## Neurospora crassa pyr-3 (Multifunctional protein pyr-3)

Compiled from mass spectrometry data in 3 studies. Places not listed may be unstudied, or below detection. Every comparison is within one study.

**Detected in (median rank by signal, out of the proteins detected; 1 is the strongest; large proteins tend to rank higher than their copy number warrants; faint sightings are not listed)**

- mycelium; rank 10 of 3600 (1 study)
- conidia; rank 23 of 3600 (1 study)
- cultured cells; rank 29 of 3200 (2 studies, 11 to 47)